Title: Acyl-coenzyme A thioesterase 8 (Acot8) in Rattus norvegicus [Q8VHK0]

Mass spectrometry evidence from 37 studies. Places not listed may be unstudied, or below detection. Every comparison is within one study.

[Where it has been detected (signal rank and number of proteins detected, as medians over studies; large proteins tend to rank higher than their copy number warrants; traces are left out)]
kidney tubules — no. 1100 of 5900 (1 study)
spleen — no. 770 of 2600 (1 study)
kidney — no. 1200 of 5100 (5 studies, 750 to 1600)
INS-1E cells — no. 2100 of 10000 (1 study)
trigeminal ganglion — no. 1800 of 4800 (1 study)
INS-1 cells — no. 1900 of 5000 (1 study)
PC12 cells — no. 1600 of 3600 (1 study)
testis — no. 1500 of 2900 (3 studies, 920 to 3000)
glomerulus — no. 2200 of 6200 (1 study)
cerebellum molecular layer — no. 2200 of 5100 (1 study)
spermatids — no. 2000 of 4200 (1 study)
cultured neuronal cells — no. 2500 of 6300 (1 study)
prostate — no. 2000 of 3900 (1 study)
liver — no. 1900 of 3400 (9 studies, middle half 1300 to 2500)
spermatocytes — no. 2200 of 4300 (1 study)
cerebellar white matter — no. 2400 of 4900 (1 study)
NR8383 cells — no. 2700 of 6000 (1 study)
lateral septum — no. 2200 of 3800 (1 study)
hippocampus — no. 3300 of 8000 (3 studies, 2500 to 4400)
medial prefrontal cortex — no. 2500 of 4500 (1 study)
spinal cord — no. 2800 of 5500 (4 studies, 1500 to 4200)
brain — no. 3200 of 5500 (2 studies, 1200 to 5100)
atrial cardiomyocytes — no. 3000 of 4400 (1 study)
heart — no. 3800 of 6700 (1 study)
frontal cortex — no. 3200 of 4800 (1 study)
cardiomyocytes — no. 3600 of 5500 (1 study)
neurointermediate lobe of pituitary — no. 4200 of 7000 (1 study)
bone marrow mesenchymal stromal cells — no. 4600 of 7300 (1 study)

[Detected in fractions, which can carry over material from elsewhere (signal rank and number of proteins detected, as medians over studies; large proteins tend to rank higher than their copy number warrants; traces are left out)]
INS-1E cells, membranes — no. 850 of 9300 (1 study)

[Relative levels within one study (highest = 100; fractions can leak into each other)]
spleen 100, kidney 73, testis 45, liver 41, down to brain 32
kidney 100, testis 27, lung 13
fractions of INS-1E cells: membranes 100, whole 34, nucleus 17, cytoplasm 1

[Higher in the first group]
angiotumoroid (tumor cells plus microvascular fragments) vs microvascular fragment spheroid [angiotumoroids of primary rat breast tumor cells co-cultured with adipose-derived microvascular fragments in low-attachment culture vs spheroids of rat adipose-derived microvascular fragments grown in low-attachment culture]: 2.1-fold (n=4)

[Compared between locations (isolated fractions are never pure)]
cytoplasm vs total lysate [Rattus norvegicus INS-1E cells]: 52-fold lower (n=3)
membrane fraction vs total lysate [Rattus norvegicus INS-1E cells]: 2.5-fold higher (n=3)
nucleus vs total lysate [Rattus norvegicus INS-1E cells]: 2-fold lower (n=3)
tubules vs glomeruli, after ex vivo perifusion [Rattus norvegicus]: 3.5-fold higher (n=3)
lung vs kidney [Rattus norvegicus]: 7.9-fold lower (n=4)
testis vs kidney [Rattus norvegicus]: 3.6-fold lower (n=4)